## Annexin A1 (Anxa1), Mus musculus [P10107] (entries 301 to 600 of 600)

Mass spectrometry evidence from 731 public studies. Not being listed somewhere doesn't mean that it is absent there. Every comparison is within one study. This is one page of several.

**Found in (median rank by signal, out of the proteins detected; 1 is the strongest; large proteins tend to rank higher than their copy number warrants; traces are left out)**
cortex — no. 3700 of 6700 (1 study)
striatum — no. 3900 of 7200 (2 studies, 3700 to 4100)
cerebral cortex — no. 4100 of 7000 (5 studies, 1700 to 5000)
pancreatic epithelial cells — no. 3600 of 5400 (1 study)
hippocampal neurons — no. 4500 of 7300 (2 studies, 3600 to 5500)
posterior presomitic mesoderm — no. 4600 of 7400 (1 study)
pluripotent stem cells — no. 4500 of 7000 (1 study)
lymph node T cells — no. 4700 of 7000 (1 study)
primary neurons — no. 5900 of 9200 (1 study)

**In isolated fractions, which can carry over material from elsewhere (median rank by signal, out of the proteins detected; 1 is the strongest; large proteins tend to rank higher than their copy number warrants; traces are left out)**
bone marrow-derived dendritic cells, phagosomes — no. 4 of 2300 (1 study)
bone marrow neutrophils, neutrophil extracellular traps — no. 7 of 4600 (1 study)
bone marrow neutrophils, neutrophil extracellular traps (Mus musculus with SFTS virus) — no. 8 of 4200 (1 study)
embryonic fibroblasts, cytoplasm — no. 7 of 2000 (1 study)
C2C12 cells, cytoplasm — no. 24 of 6900 (1 study)
brain endothelial cells, extracellular vesicles — no. 28 of 4900 (1 study)
bone marrow-derived macrophages, phagosomes — no. 19 of 2100 (1 study)
MC3T3-E1 cells, matrix vesicles — no. 19 of 1600 (1 study)
embryonic fibroblasts, membranes — no. 34 of 3700 (1 study)
hepatic stellate cells, cytosol — no. 32 of 3100 (1 study)
4T1 cells, extracellular vesicles — no. 20 of 1100 (1 study)
lung, extracellular vesicles — no. 32 of 2600 (1 study)
TKE2 cells, extracellular vesicles — no. 22 of 1200 (1 study)
RAW264.7 cells, phagosomes — no. 40 of 2800 (1 study)
mouse embryonic fibroblasts, extracellular vesicles — no. 16 of 380 (1 study)
gonadal white adipocytes, culture medium — no. 68 of 6900 (1 study)
4T1 cells, microvesicles — no. 19 of 460 (1 study)
adipocytes, extracellular vesicles — no. 39 of 1800 (1 study)
iKras PDAC cells, OOPS organic phase — no. 48 of 2600 (1 study)
keratinocytes, culture medium — no. 17 of 330 (1 study)
mesothelial cells, cytosol — no. 61 of 4200 (1 study)
E0771 LM2 cells, plasma membrane — no. 55 of 3300 (1 study)
HCA1 hepatocellular carcinoma cells, extracellular vesicles — no. 23 of 560 (1 study)
lung, insoluble fraction — no. 45 of 2000 (1 study)
bone marrow, cytoplasm — no. 100 of 7300 (1 study)
lung, soluble fraction — no. 59 of 1900 (1 study)
placenta, extracellular vesicles — no. 52 of 1200 (1 study)
astrocytes, culture medium — no. 87 of 3400 (1 study)
4T1 cells, small extracellular vesicles — no. 87 of 3300 (2 studies, 12 to 160)
bone marrow-derived macrophages, extracellular vesicles — no. 44 of 830 (1 study)
bone marrow-derived macrophages, culture medium — no. 53 of 1200 (1 study)
4T1 cells, big extracellular vesicles — no. 38 of 620 (1 study)
pancreatic cancer cells, culture medium — no. 81 of 2800 (1 study)
MH-S cells, extracellular vesicles — no. 100 of 4300 (1 study)
cultured cancer cell lines, extracellular vesicles — no. 59 of 1400 (1 study)
lung, nuclear extract — no. 160 of 7400 (1 study)
iKras PDAC cells, RNA-bound proteins (OOPS interface) — no. 97 of 2200 (1 study)
dermal microvascular endothelial cells, extracellular vesicles — no. 120 of 3300 (1 study)
3T3-J2 fibroblasts, culture medium — no. 75 of 1100 (1 study)
small intestinal epithelial cells, cytosol — no. 180 of 4900 (1 study)
heart, amyloid fibrils — no. 49 of 310 (1 study)
K7M2 cells, extracellular vesicles — no. 82 of 700 (1 study)
MC3T3-E1 osteoblasts, extracellular vesicles — no. 79 of 650 (1 study)
brain endothelial cells, culture medium — no. 150 of 2000 (1 study)
9091 pancreatic cancer cells, culture medium — no. 190 of 2700 (1 study)
primary myoblasts, cytoplasm — no. 220 of 3800 (1 study)
pancreas, extracellular matrix-enriched fraction — no. 130 of 1200 (1 study)
pancreatic stellate cells, culture medium — no. 60 of 260 (1 study)
bone marrow, membranes — no. 350 of 8500 (1 study)
pancreatic ductal adenocarcinoma cells, integrin adhesion complexes — no. 81 of 420 (1 study)
dental epithelium, nucleus — no. 190 of 2000 (1 study)
lens, membranes — no. 83 of 330 (1 study)
embryonic fibroblasts, culture medium — no. 220 of 2300 (2 studies, 190 to 250)
hepatic stellate cells, membranes — no. 310 of 3900 (1 study)
Melan-a cells, culture medium — no. 150 of 850 (1 study)
dermal fibroblasts, culture medium — no. 120 of 510 (3 studies, 100 to 260)
C2C12 myotubes, culture medium — no. 180 of 1200 (1 study)
tail tendon, soluble fraction — no. 270 of 2600 (1 study)
SCLC cells, extracellular vesicles — no. 260 of 2300 (1 study)
blood plasma, extracellular vesicles — no. 150 of 670 (1 study)
bone marrow c-Kit+ cells, culture medium — no. 180 of 1000 (1 study)
embryonic fibroblasts, chromatin gradient fraction 4 — no. 260 of 1900 (1 study)
MC38 cells, culture medium — no. 250 of 1800 (1 study)
B16-F10 cells, extracellular vesicles — no. 230 of 1400 (2 studies, 200 to 250)
RAW264.7 cells, extracellular vesicles — no. 180 of 930 (1 study)
67NR cells, extracellular vesicles — no. 140 of 510 (1 study)
RAW264.7 osteoclast-like cells, extracellular vesicles — no. 160 of 610 (1 study)
Tm1 cells, culture medium — no. 210 of 940 (1 study)
GT1-7 cells, light organelle pellet — no. 440 of 3500 (1 study)
liver, post-nuclear supernatant — no. 460 of 3800 (1 study)
RAW264.7 cells, exosomes — no. 210 of 790 (1 study)
cancer-associated fibroblasts, culture medium — no. 470 of 3400 (1 study)
brain microvessels, microvascular fragments — no. 770 of 9100 (1 study)
embryonic fibroblasts, chromatin gradient fraction 3 — no. 260 of 990 (1 study)
J774 macrophages, light membranes — no. 470 of 3100 (1 study)
embryonic fibroblasts, chromatin gradient fraction 2 — no. 380 of 1900 (1 study)
lung, integral membranes — no. 410 of 2200 (1 study)
tail tendon, high salt/SDS extract — no. 310 of 1100 (1 study)
GT1-7 cells, mitochondria — no. 540 of 3400 (1 study)
C2C12 cells, nucleus — no. 710 of 5800 (1 study)
stem cells, chromatin — no. 640 of 4600 (1 study)
retina, membranes — no. 610 of 4200 (1 study)
8661 pancreatic cancer cells, culture medium — no. 530 of 2600 (1 study)
heart, membranes — no. 730 of 4900 (1 study)
gastrocnemius muscle, soluble fraction — no. 710 of 4300 (1 study)
macrophages, ribosomes — no. 430 of 1400 (1 study)
mesothelial cells, membranes — no. 920 of 6000 (1 study)
skeletal muscle, soluble fraction — no. 710 of 3100 (1 study)
T-cell blasts, exosomes — no. 890 of 3100 (1 study)
heart left ventricle, soluble fraction — no. 1000 of 3800 (1 study)
small intestinal epithelial cells, membranes — no. 1500 of 6400 (1 study)
brown adipose tissue, mitochondria — no. 1200 of 4300 (1 study)
kidney, nuclear extract — no. 2000 of 7200 (1 study)

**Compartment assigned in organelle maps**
cytosol — RAW264.7 cells
cytoplasm — liver

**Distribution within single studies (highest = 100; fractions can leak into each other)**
mesangial cells 100, podocytes 53, glomerular endothelial cells 30
lung 100, heart 51, spleen 50, liver 40, down to cerebellum 31
kidney 100, liver 57, brain 28
lung 100, spleen 9, thymus 1
tendon 100, muscle-tendon junction 33, skeletal muscle 14
BV-2 cells 100, cultured microglia 68, microglia 1
kidney 100, liver 65, brain 33
bone marrow 100, lung 37, gonadal adipose tissue 35, subcutaneous white adipose tissue 31, down to brain 1
paw skin 100, sciatic nerve 38, dorsal root ganglion 4, dorsal spinal cord 1
fractions of 4T1 cells: large extracellular vesicles 100, 2800 g pellet 91, small extracellular vesicles 16, blebbisomes 15, down to motile vesicles 14

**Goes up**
adipocyte-derived extracellular vesicles from epididymal white adipose tissue of male C57BL/6J mice, isolated by ultracentrifugation; obese vs lean mice, ultracentrifugation-isolated AdEVs: 2.5× (n=4)
adipocyte-derived extracellular vesicles from epididymal white adipose tissue of male C57BL/6J mice, isolated by size-exclusion chromatography; obese vs lean mice, SEC-isolated AdEVs: 1.9× (n=4)
amniotic fluid of mouse fetuses; day 17 vs day 15: 42× (n=3)
amniotic fluid of mouse fetuses; day 17 vs day 11: 54× (n=3)
aorta of Ldlr-deficient mice; high-fat diet vs regular chow diet, 3 months: 1.5× (n=4)
aorta of Ldlr-deficient mice; high-fat diet vs regular chow diet, 6 months: 1.6× (n=4)
primary B cells from mouse lymph nodes, activated in culture; rapamycin vs no rapamycin, both with anti-IgM + anti-CD40 + IL-4: 2× (n=3)
primary B cells from mouse lymph nodes; MYCi361 vs untreated, both activated: 1.7× (n=3)
splenic CD23+ B cells from mice, purified and stimulated in vitro; TLR9 ligand added vs none, in wild-type B cells stimulated with anti-IgM and anti-CD40: 2.6× (n=4)
splenic CD23+ B cells from mice, purified and stimulated in vitro; TLR9 ligand added vs none, in Rock1 knockout B cells stimulated with anti-IgM and anti-CD40: 2.4× (n=4)
mouse Ba/F3 cells expressing FLT3-ITD with the insertion in the juxtamembrane domain; quizartinib (24 h) vs untreated: 1.6× (n=4)
single pre-implantation mouse embryos; FOXO inhibitor vs none, both under mTOR inhibitor for 5 days: 4.1× (n=4)
extracellular vesicles from bronchoalveolar lavage fluid of C57BL/6J mice; JQ1 vs no inhibitor, both with poly I:C: 4.7× (n=6)
bronchoalveolar lavage fluid of mice; LPS (48 h) vs unchallenged, wild type mice: 2.3×
bronchoalveolar lavage fluid of mice; LPS (48 h) vs unchallenged, mannose receptor knockout mice: 2.1×
interscapular brown adipose tissue of mice; high-fat diet vs normal chow diet: 2.4× (n=4)
C2C12 mouse myotubes; sorafenib vs DMSO: 1.7× (n=3)
carotid artery and aortic vessel segments of ApoE-/- C57BL/6J mice on a high-fat diet after tandem stenosis surgery; unstable plaque vs healthy plaque-free artery: 2.1× (n=8)
mouse CD8 T cells activated and expanded in culture for 8 days; Dot1l knockout vs wild type: 4.7× (n=4)
mouse CD8 T cells activated and expanded in culture for 8 days; SGC-0946 vs DMSO: 3.8× (n=4)
decellularized extracellular matrix of colon from mice; DSS colitis day 10 vs healthy: 2.7× (n=5)
isolated colonic epithelial cells of mice; epithelial Dhps deletion vs floxed control, both infected with Citrobacter rodentium: 2.4× (n=3)
EpCAM+ colonic epithelial cells sorted from distal colon of C57BL/6 mice; C. rodentium-attached vs non-attached cells, wild-type infection at 6 dpi: 1.4× (n=3)
duodenum of adult MCPT5Cre x ST2f/f mast cell ST2 conditional knockout mice; Hpb infection (day 14) vs naive, in mast cell ST2 cKO mice: 1.8× (n=4)
mouse embryonic stem cells (E14TG2a) differentiated towards epiblast-like cells; 24 h of epiblast-like cell induction vs untreated: 1.9× (n=4)
mouse E14Tg2a embryonic stem cells; serum/LIF steady state vs 2iL ground state: 4.7× (n=3)
mouse E14Tg2a embryonic stem cells; epiblast-like stem cells (72 h) vs 2iL ground state: 1.5× (n=3)
mouse E14Tg2a embryonic stem cells; 2iL to serum/LIF for 1 day vs 2iL: 6.8× (n=3)
mouse E14Tg2a embryonic stem cells; 2iL to serum/LIF for 3 days vs 2iL: 2.1× (n=3); this study has 2 more such comparisons
mouse CCE embryonic stem cells; Lsd1 knockout vs wild type: 2.7× (n=4)
gastrocnemius muscle of adult male mice; COX10 knockout vs wild type: 1.6× (n=3)
hearts of 26-day-old Bud23 fl/fl mice; Bud23 knockout (Mck-Cre) vs Cre-negative littermate control: 2.2× (n=3)
heart tissue of mice; heterozygous Chchd10 mutant knock-in vs wild type: 1.7× (n=4)
hearts of mice; AAV wild-type Rbm20 vs PBS, in wild-type mice: 2.1× (n=4)
hearts of mice; Rbm20-R636Q homozygous (DCM) vs wild type, both given PBS: 1.4× (n=4)
NP-40 soluble fraction of left ventricles of 14-17 week old mice; Rbm20 P635L knock-in vs wild type: 1.3× (n=6)
neutrophils differentiated from mouse Hoxb8 cells for 4 days vs mouse Hoxb8 cell-derived progenitors, before differentiation; day 4 neutrophils vs day 0 progenitors, control cells: 35× (n=3)
paraffin-embedded ileum of female C57BL/6 mice; Schistosoma mansoni infection (7 weeks) vs uninfected: 7.2× (n=3)
paraffin-embedded ileum of female C57BL/6 mice; 7 weeks vs 5 weeks after Schistosoma mansoni infection: 6.5× (n=3)
mouse small intestinal organoids grown in culture; hymeglusin vs untreated control: 2.3× (n=3)
kidney of adult mice; unilateral ureteral obstruction vs sham operation: 25× (n=5)
kidney of adult male C57BL/6 mice; sepsis-associated acute kidney injury vs sepsis without kidney injury, both 24 h after LPS: 1.5× (n=6)
kidney of male mice; ischemia-reperfusion injury vs sham, both on control diet: 1.7× (n=3)
extracted fraction of kidneys from mice; Pkd1nl/nl vs wild type: 3.2× (n=4)
kidney of mice with hepatocyte-specific Uox deletion and control mice; liver-specific Uox knockout vs control: 2.8× (n=6)
left ventricle of adult mice; high-fat diet, L-NAME and chronic hypoxia vs standard chow diet: 1.9× (n=5)
left ventricle of adult mice; chronic hypoxia added to high-fat diet and L-NAME vs high-fat diet and L-NAME alone: 1.7× (n=5)
whole lenses of postnatal day 1 C57BL/6J mice vs whole lenses of embryonic day 15.5 C57BL/6J mice; postnatal day 1 vs embryonic day 15.5, wild type: 1.5× (n=3)
whole lenses of postnatal day 30 C57BL/6J mice vs whole lenses of postnatal day 1 C57BL/6J mice; postnatal day 30 vs postnatal day 1, wild type: 2.4× (n=3)
leukemia stem cell-enriched GFP+Kit+ bone marrow cells from mice transplanted with LSK cells transduced with an oncogene; AML1-ETO-driven vs MLL-AF9-driven leukemia: 3× (n=4)
liver of C57BL/6N-background mice; Apc/Smad4 intestinal cancer cachexia vs wild-type littermates, females: 1.5× (n=2)
liver of C57BL/6N-background mice; Apc/Smad4 intestinal cancer cachexia vs wild-type littermates, males: 1.4× (n=2)
liver of BALB/c nude mice; SEKI melanoma xenograft cachexia vs tumour-free controls, females: 1.4× (n=2)
liver of mice; CDAHFD vs regular chow: 2.2× (n=6)
liver of male C57BL/6 mice; CCl4 vs olive oil control: 2.7× (n=3)
livers of adult female mice after 24 h fasting; hepatocyte Tsc1 knockout with RagA GTP vs wild type: 2.7× (n=4)
liver of mice; advanced NASH (fibrotic) vs normal: 2.3× (n=8)
liver of Ldlr-deficient mice; high-fat diet vs regular chow diet, 3 months: 3× (n=6)
liver of Ldlr-deficient mice; high-fat diet vs regular chow diet, 6 months: 4.3× (n=6)
liver of mice; liver-specific Lonp1 knockout vs wild type: 1.9× (n=3)
liver of mice; old (19-21 months) vs young adult (3-4 months): 2.7× (n=5)
cytoplasmic fraction of livers from 3-month-old C57BL/6 mice; hepatocyte-specific Atg7 knockout vs control: 4.1×
cytoplasmic fraction of livers from 3-month-old C57BL/6 mice; hepatocyte Atg7 knockout with p62 S351A vs control: 3.7×
liver of adult male CD2F1 mice; C26 tumour-bearing cachexia vs PBS control, both vehicle-treated: 1.6× (n=4)
liver of adult male mice; fast food-mimicking diet vs low-fat diet, both at 22 °C for 24 weeks: 1.8× (n=6)
liver of mice; high-fat diet vs normal chow diet: 1.6× (n=8)
lung of adult male C57BL/6 mice; LPS vs saline control: 1.9× (n=3)
lung of adult male C57BL/6 mice; LPS plus insulin vs saline control: 2× (n=3)
mouse lung tumor-derived cells expressing Eml4-Alk variant 1; alectinib vs DMSO: 3.1× (n=4)
mouse lung tumor-derived cells expressing Eml4-Alk variant 1; brigatinib vs DMSO: 2.4× (n=4)
mouse lung tumor-derived cells expressing Eml4-Alk variant 1; lorlatinib vs DMSO: 3× (n=4)
mouse macrophages in culture; Neisseria OMVs (50 µg/mL, 24 h) vs PBS: 1.5× (n=3)
cultured primary mouse mast cells; IgE and IL-33 vs untreated: 3.4× (n=4)
mouse MH22a hepatoma cells; tirapazamine-resistant subline (kept in 5 µM tirapazamine) vs parental line: 2.2× (n=3)
purified monocytic myeloid-derived suppressor cells differentiated ex vivo from bone marrow of C57BL/6 mice vs ex vivo differentiated bone marrow-derived myeloid cells of C57BL/6 mice cultured in B16F0-MCSF conditioned medium; monocytic MDSC vs TAM: 2.7× (n=3)
pancreas of mice; cerulein-induced acute pancreatitis vs sham: 1.8× (n=6)
pancreatic islets of female mice; beta-cell Vps41 knockout vs floxed control: 3.3× (n=3)
proximal colon of mice; treated vs untreated: 1.9× (n=8)
neural retina of mice; AdipoR1 knockout vs wild type: 2× (n=6)
retinas of young adult C57BL/6J mice raised in the dark until P28 then in cyclic light; rd10 retinal degeneration vs wild type: 2.8× (n=6)
right ventricle of mice; Pkp2 conditional knockout vs control: 3.3× (n=5)
right ventricle of adult mice; high-fat diet, L-NAME and chronic hypoxia vs standard chow diet: 2.2× (n=4)
right ventricle of adult mice; chronic hypoxia vs standard chow diet (normoxia): 1.7× (n=4)
right ventricle of adult mice; chronic hypoxia added to high-fat diet and L-NAME vs high-fat diet and L-NAME alone: 1.8× (n=5)
skin of mice; skin incision vs sham: 1.7× (n=3)
back skin of adult mice; imiquimod with vehicle gel vs vehicle gel only: 1.6× (n=6)
sorted male germ cells from mouse testis; early pachytene vs zygotene spermatocytes: 1.9× (n=3)
tears of adult male mice; corneal abrasion (18 h) vs basal, in Pax6+/- mutant mice: 2.3× (n=5)
tears of adult female mice; Pax6+/- mutant vs Pax6+/+ control, basal tears: 2× (n=5)
testis of 11-month-old male mice; human aromatase overexpression (AROM+) vs wild type: 6.9× (n=3)
testis of six-week-old male C57 mice; NHWD870 (4 mg/kg, 3 weeks) vs untreated: 1.4× (n=3)
ventricular septum of male C57BL/6J mice; old (20 months) vs young (3 months): 1.6× (n=5)
visceral white adipose tissue of adult male C57BL/6 mice; high-fat diet vs control diet: 1.9× (n=6)
visceral white adipose tissue of adult male C57BL/6 mice; high-fat diet in low responders vs control diet: 1.8× (n=6)

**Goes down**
conditioned medium of lethally irradiated mouse 3T3-J2 fibroblast feeder cells; low-quality vs standard-quality feeder layer, medium at 6 h: 2.2× (n=3)
secreted proteins in concentrated culture supernatant of mouse 9091 pancreatic cancer cells; trametinib plus nintedanib (3 days) vs untreated: 2.2× (n=3)
secreted proteins in concentrated culture supernatant of mouse 9091 pancreatic cancer cells; trametinib plus nintedanib (7 days) vs untreated: 1.8× (n=3)
primary B cells from mouse lymph nodes, activated in culture; LPS + IL-4 stimulation vs naive: 3× (n=3)
primary B cells from mouse lymph nodes; activated vs naive: 2.7× (n=3)
CD19+ B cells sorted from lymph nodes of adult C57BL/6 mice; LPS and IL-4 (24 h) vs naive: 3.1× (n=3)
B cells purified from lymph nodes of adult C57BL/6 mice; anti-CD40 (40 h) vs naive: 1.7× (n=3)
B cells purified from lymph nodes of adult C57BL/6 mice; anti-CD40 + IL-4 (40 h) vs naive: 7.7× (n=3)
B cells purified from lymph nodes of adult C57BL/6 mice; anti-IgM (40 h) vs naive: 7.6× (n=3)
B cells purified from lymph nodes of adult C57BL/6 mice; anti-IgM + anti-CD40 (40 h) vs naive: 11× (n=3); this study has 2 more such comparisons
blood plasma of haptoglobin-knockout mice; 5 days after Trypanosoma brucei brucei infection vs before infection, in haptoglobin-knockout mice: 2.8× (n=4)
FACS-sorted blood progenitor cells from mice; GATA-2 -77 enhancer mutant vs wild type: 3× (n=3)
sorted CD45-intermediate B220-intermediate IgM-negative pro- and pre-B cell precursors from bone marrow of mice; leukemia with heterozygous mutant IL7R vs control pro/pre-B cells: 1.9× (n=3)
brain of C57BL/6J mice; 4 weeks vs 1 week of age: 1.8× (n=9)
C2C12 mouse myoblast cultures; myotubes (72-96 h of differentiation) vs myoblasts (0-24 h of differentiation): 1.6× (n=2)
C2C12 mouse myoblast cell lysates; Igf2 GGCT motif deletion vs wild type: 1.9×
conditioned serum-free medium of differentiated C2C12 myotubes; insulin (10 nM, 6 h) vs untreated: 1.5× (n=5)
naive CD4 T cells sorted from lymph nodes of mice; Cct8 knockout vs wild type, activated 24 h: 7.7× (n=3)
CD8+ T cells from mouse spleen expanded ex vivo; CpG ODN 1668 vs vehicle control: 4.9× (n=5)
activated OT-1 CD8 T cells expanded in culture from mouse lymph nodes, fixed and sorted by cell cycle phase; late G1 (high phospho-Rb) vs G0/early G1 (low phospho-Rb): 1.9× (n=3)
cochleae of male BALB/c mice vs cochleae of adult male BALB/c mice; neonatal vs normal-hearing adult: 2.3× (n=3)
in vitro activated cytotoxic T lymphocytes from mouse, maintained in IL-2; Usp30 knockout vs wild type, IL-2 maintained: 1.9× (n=4)
in vitro activated cytotoxic T lymphocytes from mouse, maintained in IL-2; Usp30 knockout vs wild type, both restimulated with anti-CD3 for 4.5 h: 1.5× (n=4)
in vitro activated cytotoxic T lymphocytes from mouse, maintained in IL-2; Usp30 knockout vs wild type, both restimulated with anti-CD3 for 4.5 h plus cycloheximide: 1.5× (n=4)
mouse embryonic fibroblasts and early iPSC colonies during reprogramming with Yamanaka factors; CYLD-deficient vs wild-type, day 4 of reprogramming: 2.1× (n=3)
mouse embryonic fibroblasts and early iPSC colonies during reprogramming with Yamanaka factors; day 3 vs day 0 of reprogramming, wild-type: 2.5× (n=3)
mouse embryonic fibroblasts and early iPSC colonies during reprogramming with Yamanaka factors; day 3 vs day 0 of reprogramming, CYLD-deficient: 3.4× (n=3)
mouse embryonic stem cells (E14TG2a) differentiated towards epiblast-like cells; 72 h of epiblast-like cell induction vs untreated: 17× (n=4)
mouse CCE embryonic stem cells; wild-type LSD1 rescue vs Lsd1 knockout: 2.3× (n=4)
mouse CCE embryonic stem cells; catalytic-mutant LSD1 (A540E/K662A) rescue vs Lsd1 knockout: 2.2× (n=4)
mouse embryonic stem cell-derived gastruloids; 48 h vs 0 h: 12× (n=3)
mouse embryonic stem cell-derived gastruloids; 72 h vs 0 h: quantified only in 0 h (n=3)
mouse embryonic stem cell-derived gastruloids; 96 h vs 0 h: quantified only in 0 h (n=3)
mouse embryonic stem cell-derived gastruloids; 120 h vs 0 h: quantified only in 0 h (n=3)
immortalized adult-derived mouse microglial (IMG) cells; Kdm5b knockout pool vs wild type, both with 50 mM ethanol for 24 h: 1.9× (n=3)
immortalized adult-derived mouse microglial (IMG) cells; Kdm5b knockout pool vs wild type, both with LPS for 24 h: 1.6× (n=3)
immortalized mouse macrophages (wild type); LPS (6 h) vs untreated: 1.5× (n=3)
immortalized mouse macrophages (wild type); LPS (24 h) vs untreated: 1.6× (n=3)
immortalized mouse macrophages with CRISPR MARCKS knockout; LPS (6 h) vs untreated, in MARCKS knockout cells: 1.6× (n=3)
immortalized mouse macrophages with CRISPR MARCKS knockout; LPS (24 h) vs untreated, in MARCKS knockout cells: 1.8× (n=3)
mini-gut organoids grown from mouse Lgr5+ intestinal stem cells in Matrigel; differentiated enterocyte-like state (Wnt inhibition with IWP-2) vs crypt-like state (Wnt stimulation with CHIR99021): 8.8× (n=3)
mini-gut organoids grown in Matrigel from mouse Lgr5+ intestinal stem cells; differentiated (Wnt inhibition, IWP-2) vs crypt-like (Wnt stimulation, CHIR99021): 8.9× (n=3)
liver of male C57BL/6 mice; NPLC0393 vs no NPLC0393, both with CCl4: 1.7× (n=3)
liver of C57BL/6J mice; 4 weeks vs 1 week of age: 4.1× (n=10)
liver of female Lal-/- (lysosomal acid lipase-deficient) mice; lanifibranor (30 mg/kg, 21 days) vs vehicle: 1.8× (n=4)
extracellular vesicles from mouse macrophage cultures; Ba-EVs (periodontitis model) vs control EVs: 2.5× (n=3)
cultured primary mouse mast cells; IL-4 vs untreated: 1.9× (n=4)
CD11b-positive microglia isolated from cerebrum of mice; APP NL-G-F knock-in vs wild type, 12 months old: 1.8× (n=3)
neural stem cells differentiated in culture from mouse E14 embryonic stem cells; Mettl9 knockout vs wild type: 2.4× (n=3)
primary hepatocytes isolated from liver of adult male C57BL/6NTac mice and 2D-cultured vs liver of adult male C57BL/6NTac mice; 24 h 2D culture of primary hepatocytes vs whole liver: quantified only in Liver (n=8)
sorted male germ cells from mouse testis; zygotene vs leptotene spermatocytes: 1.5× (n=3)
in vitro-expanded IL-17-producing γδ T cells from mouse lymph nodes; IL-1β and IL-23 (psoriatic) vs IL-7 alone (homeostatic): 1.5× (n=12)

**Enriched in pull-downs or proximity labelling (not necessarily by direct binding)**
anti-HDAC6 pull-downs from mouse fibroblast cells; HDAC6 pull-down in wild-type vs HDAC6 knockout cells, both treated with cytochalasin D: 6.3× (n=3)
streptavidin pull-downs of TurboID-biotinylated proteins from mouse N2a neuroblastoma cells stably expressing TurboID, labelled with 50 µM biotin for 30 min; BIN1 isoform 1-TurboID vs cytosolic TurboID proximity labeling: 2.6× (n=3)

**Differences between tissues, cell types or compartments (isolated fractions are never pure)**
Mus musculus 4T1 cells; big EVs vs small EVs: 4× lower (n=3)
extracellular vesicles from mouse 4T1 breast cancer cells; MoVes vs large EVs: 8.2× lower (n=3)
Mus musculus; abscess interface vs cortex, 10 days post infection: 69× higher (n=2)
Mus musculus; brain capillary fraction vs whole brain lysate: 9.1× higher (n=4)
Mus musculus; isolated brain endothelial cells vs full brain tissue: 250× higher (n=4)
Mus musculus; cerebellum vs frontal cortex: 1.5× higher (n=8)
Mus musculus; tuft cells vs secretory progenitors and deep crypt secretory cells: 2.4× higher (n=3)
Mus musculus; GFP-positive interneurons vs GFP-negative cells, both from sham mice: 3.1× lower (n=6)
Mus musculus; cTECs vs mTECs: 1.6× lower (n=3)
Mus musculus; distal vs proximal colon epithelium: 1.9× higher (n=4)
Mus musculus; dorsal spinal cord vs dorsal root ganglia: 5.5× lower (n=6)
Mus musculus; kidney vs brain: 3.5× higher (n=2)
Mus musculus; kidney vs brain: 3× higher (n=2)
Mus musculus nuclear extract; kidney vs liver, ZT4: 3× higher (n=3)
Mus musculus nuclear extract; kidney vs liver, ZT7: 3.3× higher (n=3)
Mus musculus nuclear extract; kidney vs liver, ZT10: 1.7× higher (n=3)
Mus musculus; abscess vs cortex, 4 days post infection: 53× higher (n=3)
Mus musculus; abscess vs cortex, 10 days post infection: 46× higher (n=2)
heart tissue of mice; left atrium vs left ventricle: 1.6× higher (n=3)
Mus musculus; liver vs brain: 2× higher (n=2)
Mus musculus membranes; lung vs liver: 24× higher (n=3)
Mus musculus nuclear extract; lung vs liver, ZT7: 87× higher (n=3)
Mus musculus nuclear extract; lung vs liver, ZT10: 35× higher (n=3)
Mus musculus; mesangial cells vs endothelial cells: 3.4× higher (n=5)
Mus musculus; pDC vs cDC1: 4.1× lower (n=4)
Mus musculus; pDC vs cDC2: 2.8× lower (n=4)
Mus musculus; podocytes vs endothelial cells: 1.7× higher (n=5)
Mus musculus; preCFU-E vs preMegE, both wild type: 3× lower (n=3)
heart tissue of mice; right atrium vs right ventricle: 1.6× higher (n=3)
Mus musculus; epithelial cell-enriched fraction vs whole jejunum tissue: 3.1× lower (n=9)
Mus musculus T-cell blasts; exosomes vs parental cell lysate: 3.4× higher (n=3)
Mus musculus T-cell blasts; exosomes vs parental cell lysate: 2.2× higher (n=3)
soleus muscle of mice, dissected into parts; tendon vs central muscle: 6.5× higher (n=4)
soleus muscle of mice, dissected into parts; tendon vs muscle-tendon junction: 3.1× higher (n=4)
Mus musculus; thymus vs spleen: 39× lower (n=3)

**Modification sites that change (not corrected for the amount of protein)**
S41 phosphorylation (P10107): mouse 3T3-L1 adipocytes differentiated in culture; insulin (100 nM, 10 min) vs no insulin, in antimycin A-treated cells: 31× lower (n=4)
Y335 phosphotyrosine (P10107): mouse NMuMG mammary epithelial cells stably expressing the indicated construct; Fgfr2 lacking exon 18 vs full-length Fgfr2: 2.7× higher (n=3)
Y39 phosphotyrosine (P10107): mouse NMuMG mammary epithelial cells stably expressing the indicated construct; Fgfr2 lacking exon 18 vs full-length Fgfr2: 3.3× higher (n=3)